Glutamine--fructose-6-phosphate aminotransferase [isomerizing] 2 (GFPT2), Homo sapiens (entries 1 to 173 of 346)

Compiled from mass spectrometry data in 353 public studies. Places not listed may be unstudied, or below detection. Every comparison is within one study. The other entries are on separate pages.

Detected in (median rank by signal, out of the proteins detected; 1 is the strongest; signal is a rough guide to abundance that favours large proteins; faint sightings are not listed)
LM2 cells [rank 220 of 7400 (1 study)]
U-87 MG cells [rank 280 of 5200 (4 studies, 280 to 1100)]
trophectoderm-like cells [rank 470 of 8600 (1 study)]
cancer-associated fibroblasts [rank 440 of 6400 (1 study)]
synovial membrane [rank 520 of 7000 (1 study)]
MDA-MB-231-LM2 cells [rank 480 of 5600 (1 study)]
BT40 cells [rank 460 of 4600 (1 study)]
DKFZ-BT40 cells [rank 680 of 5600 (1 study)]
bone marrow mesenchymal stem cells [rank 700 of 5500 (2 studies, 110 to 1300)]
HT-29 cells [rank 930 of 9100 (3 studies, 740 to 1100)]
cholangiocytes [rank 880 of 7500 (1 study)]
SF188 cells [rank 570 of 2800 (1 study)]
DKFZ-BT66 cells [rank 840 of 5700 (1 study)]
myospheres [rank 560 of 2500 (1 study)]
PSN1 cells [rank 1100 of 8900 (1 study)]
A-498 cells [rank 1000 of 7400 (1 study)]
osteoblasts [rank 1000 of 7100 (1 study)]
HFE145 cells [rank 590 of 2400 (1 study)]
EA.hy926 cells [rank 1100 of 7900 (2 studies, 1000 to 1200)]
iPSC-derived endothelial cells [rank 1000 of 6700 (1 study)]
liver sinusoidal endothelial cells [rank 1100 of 6800 (1 study)]
GAMG cells [rank 1100 of 7000 (2 studies, 450 to 1800)]
trophectoderm stem cells [rank 740 of 3000 (1 study)]
HFFF2 cells (Homo sapiens with Human betaherpesvirus 5) [rank 1200 of 6800 (1 study)]
mesenchymal stem cells [rank 980 of 4800 (4 studies, 420 to 1800)]
HT-1080 cells [rank 1000 of 5000 (5 studies, 440 to 2100)]
OECM-1 cells [rank 1200 of 6700 (1 study)]
placenta barrier model [rank 1300 of 7000 (1 study)]
PNT1A cells [rank 1100 of 5300 (1 study)]
A2780 cells [rank 1400 of 7600 (2 studies, 1200 to 1600)]
SW480 cells [rank 1300 of 6500 (3 studies, 1100 to 3000)]
lymphoma cell lines [rank 1500 of 9100 (1 study)]
NT2 cells [rank 1200 of 6100 (2 studies, 1100 to 1400)]
neuroepithelial stem cells [rank 920 of 3200 (1 study)]
SNU-387 cells [rank 1300 of 6300 (2 studies, 1200 to 1400)]
cartilage chondrocytes [rank 940 of 3100 (1 study)]
WPMY-1 cells [rank 940 of 3100 (1 study)]
AC16 cells (Homo sapiens with Severe acute respiratory syndrome coronavirus 2) [rank 1100 of 4400 (1 study)]
brain microvascular endothelial cells [rank 1100 of 4400 (2 studies, 540 to 1700)]
H226 cells [rank 960 of 3100 (1 study)]
SiHa cells (Homo sapiens with Human papillomavirus type 16) [rank 1100 of 3900 (1 study)]
iPSC-derived macrophages [rank 1700 of 9100 (1 study)]
HFFF2 cells [rank 1400 of 6700 (1 study)]
induced pluripotent stem cells [rank 1600 of 7700 (15 studies, middle half 990 to 1900)]
SUM159PT cells [rank 1300 of 5600 (5 studies, 600 to 2300)]
A549 cells (Homo sapiens with Severe acute respiratory syndrome coronavirus 2) [rank 1200 of 4500 (3 studies, 1100 to 1500)]
stem cell-derived cerebral organoids [rank 1400 of 5600 (1 study)]
skeletal muscle myotubes [rank 1100 of 3400 (2 studies, 380 to 1900)]
pleura [rank 1400 of 5500 (1 study)]
Caki-1 cells [rank 910 of 2200 (1 study)]
iPSC-derived neurons [rank 1600 of 6900 (3 studies, 730 to 5100)]
U251 cells [rank 1600 of 6600 (2 studies, 830 to 2300)]
A375 cells [rank 1600 of 6200 (10 studies, middle half 1100 to 2200)]
786-O cells [rank 820 of 1600 (1 study)]
iPSC-derived cardiomyocyte differentiation culture [rank 1400 of 4400 (1 study)]
MCF10A cells [rank 1800 of 7300 (4 studies, 1200 to 2100)]
pluripotent stem cells [rank 1600 of 5600 (1 study)]
coronary artery smooth muscle cells [rank 1300 of 4000 (1 study)]
MDA-MB-231 cells [rank 1600 of 5700 (20 studies, middle half 900 to 2800)]
AC16 cells [rank 1700 of 6500 (2 studies, 970 to 2400)]
hepatic stellate cells [rank 1700 of 6400 (1 study)]
granulosa cells [rank 1600 of 5200 (2 studies, 770 to 2300)]
C-28/I2 cells [rank 1300 of 3800 (1 study)]
143B cells [rank 1500 of 4500 (1 study)]
choroid plexus organoids [rank 1800 of 6300 (1 study)]
lentoid bodies [rank 2100 of 8700 (1 study)]
astrocytes (Homo sapiens with Severe acute respiratory syndrome coronavirus 2) [rank 1700 of 5600 (1 study)]
colorectal cancer organoids [rank 1800 of 6400 (1 study)]
myotubes [rank 1600 of 4800 (1 study)]
BT-549 cells [rank 2000 of 7000 (3 studies, 940 to 2900)]
iPSC-derived cardiomyocytes [rank 2200 of 8800 (2 studies, 75 to 4400)]
articular chondrocytes [rank 2000 of 7200 (1 study)]
astrocytes [rank 1700 of 4800 (2 studies, 1200 to 2200)]
SW1990 cells [rank 2000 of 7000 (1 study)]
Huh1 cells [rank 1800 of 5900 (2 studies, 1600 to 2100)]
TIG-3 cells [rank 2000 of 6700 (1 study)]
embryoid bodies [rank 2100 of 7200 (1 study)]
DU145 cells [rank 2000 of 6200 (2 studies, 1000 to 3000)]
iPSC-derived astrocytes (Homo sapiens with JC polyomavirus) [rank 2200 of 7600 (1 study)]
embryonic stem cells [rank 2200 of 7200 (5 studies, 510 to 2500)]
glioblastoma stem cells [rank 1600 of 3400 (1 study)]
lung adenocarcinoma cells [rank 2300 of 7100 (2 studies, 1300 to 3300)]
tumor pericytes [rank 2100 of 5600 (1 study)]
semen [rank 1200 of 1800 (1 study)]
DAOY cells [rank 2100 of 5900 (2 studies, 590 to 3700)]
SaOS-2 cells [rank 2300 of 7000 (1 study)]
blastocyst [rank 2100 of 5800 (1 study)]
LPS141 cells [rank 2300 of 6600 (1 study)]
glioma stem cells [rank 2400 of 7000 (3 studies, 1700 to 3200)]
HFE cells [rank 1200 of 1700 (1 study)]
differentiated neurons [rank 1600 of 3200 (1 study)]
glioblastoma cells [rank 2500 of 7200 (3 studies, 110 to 6100)]
NT2-D1 cells [rank 2100 of 4800 (1 study)]
iPSC-derived astrocytes [rank 2500 of 6800 (2 studies, 2000 to 3000)]
A549-hACE2 cells (Homo sapiens with Severe acute respiratory syndrome coronavirus 2) [rank 2500 of 6700 (1 study)]
astrocytes (Homo sapiens with Human immunodeficiency virus 1 with Severe acute respiratory syndrome coronavirus 2) [rank 2300 of 5600 (1 study)]
SK-N-SH cells (Homo sapiens with Severe acute respiratory syndrome coronavirus 2) [rank 2100 of 4600 (1 study)]
2-cell embryo [rank 2400 of 6100 (1 study)]
melanoma [rank 2100 of 4800 (1 study)]
A549-hACE2 cells [rank 2500 of 6700 (1 study)]
iPSC-derived cardiac cells [rank 2600 of 6800 (1 study)]
pericytes [rank 2500 of 6500 (1 study)]
NCI-H1975 cells [rank 2300 of 5500 (2 studies, 1500 to 3100)]
iPS cells [rank 2100 of 4300 (3 studies, 1400 to 2100)]
HSMM-C3 cells [rank 2000 of 4100 (1 study)]
dermal fibroblasts [rank 2400 of 5900 (5 studies, 1600 to 3800)]
H9 embryonic stem cells [rank 2200 of 4600 (1 study)]
foreskin fibroblasts [rank 2700 of 7200 (1 study)]
pericytes (Homo sapiens with Human immunodeficiency virus 1 with Severe acute respiratory syndrome coronavirus 2) [rank 2600 of 6500 (1 study)]
pericytes (Homo sapiens with Severe acute respiratory syndrome coronavirus 2) [rank 2600 of 6500 (1 study)]
A549 cells [rank 2700 of 6900 (19 studies, middle half 1800 to 3600)]
BT-20 cells [rank 2000 of 4000 (1 study)]
A549 cells (Homo sapiens with Simian adenovirus Y25 with Severe acute respiratory syndrome coronavirus 2) [rank 2600 of 6400 (1 study)]
pancreatic cancer cells [rank 2700 of 7000 (2 studies, 2200 to 3300)]
HUVEC [rank 2700 of 6500 (3 studies, 2300 to 3700)]
umbilical vein endothelial cells [rank 2600 of 6200 (2 studies, 1500 to 3700)]
HPNE cells [rank 2300 of 4900 (1 study)]
OKF6/TERT1 cells [rank 2200 of 4100 (1 study)]
H4 cells [rank 2500 of 5100 (1 study)]
ChiPS4 cells [rank 2100 of 3900 (1 study)]
sonicate fluid [rank 1800 of 2700 (1 study)]
NCI-H838 cells [rank 2000 of 3100 (1 study)]
skin fibroblasts [rank 2400 of 4400 (5 studies, 1100 to 3400)]
HLE-B3 cells [rank 2500 of 4600 (1 study)]
THP-1 macrophages [rank 3100 of 7100 (1 study)]
MD55A3 cells [rank 3200 of 7700 (1 study)]
A549 cells (Homo sapiens with Influenza A virus) [rank 3400 of 8600 (3 studies, 3100 to 4900)]
A549-ACE2 cells [rank 2600 of 5300 (2 studies, 2300 to 3000)]
MRC-5 cells [rank 2200 of 3500 (1 study)]
SU.86.86 cells [rank 3300 of 7900 (1 study)]
HFFF-TERT fibroblasts (Homo sapiens with Human betaherpesvirus 5) [rank 3100 of 7000 (2 studies, 2900 to 3200)]
Huh7 cells [rank 3200 of 7500 (4 studies, 1700 to 6800)]
meibomian gland carcinoma cells [rank 2300 of 3800 (1 study)]
adipose-derived stem cells [rank 2100 of 3100 (1 study)]
midbrain organoids [rank 3000 of 6300 (1 study)]
ES-2 cells [rank 2600 of 4800 (1 study)]
breast [rank 3300 of 7300 (1 study)]
HepAD38 cells [rank 2600 of 4400 (1 study)]
1321N1 cells [rank 4000 of 11000 (1 study)]
HCT116 cells [rank 3300 of 6900 (8 studies, middle half 2700 to 4500)]
bone marrow mesenchymal progenitor cells [rank 2300 of 3500 (1 study)]
induced neurons [rank 3500 of 7600 (3 studies, 1400 to 6300)]
H1299 cells [rank 3000 of 5700 (2 studies, 1200 to 4900)]
LX-2 cells [rank 3400 of 7300 (2 studies, 3100 to 3700)]
Hs 578T cells [rank 3000 of 5600 (2 studies, 2200 to 3900)]
dental pulp stem cells [rank 2700 of 4400 (1 study)]
MEL202 R625G-DEG cells [rank 3600 of 7900 (1 study)]
liver endothelial cells [rank 3700 of 8400 (1 study)]
cerebral organoids [rank 3300 of 6500 (2 studies, 3000 to 3600)]
A375R cells [rank 3100 of 5600 (1 study)]
fibroblasts [rank 3100 of 5700 (4 studies, 1900 to 4600)]
THP-1 macrophages (Homo sapiens with Vaccinia virus) [rank 3500 of 7200 (1 study)]
Capan-2 cells [rank 2900 of 4900 (1 study)]
U2OS cells [rank 3800 of 8000 (4 studies, 2600 to 5400)]
A549-ACE2 cells (Homo sapiens with Severe acute respiratory syndrome coronavirus 2) [rank 3300 of 6000 (2 studies, 2500 to 4000)]
HAP1 cells [rank 3600 of 7400 (6 studies, 2600 to 6300)]
HMC3 cells [rank 3800 of 8200 (1 study)]
HEK293T cells [rank 3800 of 7600 (12 studies, middle half 2200 to 5000)]
mesangial cells [rank 3600 of 6800 (1 study)]
HCC1937 cells [rank 2800 of 4100 (1 study)]
MCF7 cells [rank 3800 of 7000 (4 studies, 1400 to 5000)]
iPSC-derived myoblasts [rank 3500 of 5700 (1 study)]
SH-SY5Y cells [rank 4500 of 9200 (2 studies, 3100 to 5800)]
germinal vesicle oocytes [rank 3600 of 6000 (1 study)]
KCNR cells [rank 4400 of 8700 (1 study)]
iPSC-derived midbrain progenitor cells [rank 3900 of 6700 (1 study)]
CaOV3 cells [rank 3400 of 5000 (1 study)]
pancreatic tumor [rank 4400 of 8200 (2 studies, 3800 to 5000)]
valve interstitial cells [rank 4300 of 7600 (1 study)]
BLM cells [rank 4300 of 7700 (1 study)]
A549 cells (Homo sapiens with Human adenovirus C serotype 5) [rank 3700 of 5600 (1 study)]
hTERT RPE-1 cells [rank 4400 of 7800 (2 studies, 2900 to 5800)]
RKO cells [rank 3900 of 6100 (4 studies, 400 to 4800)]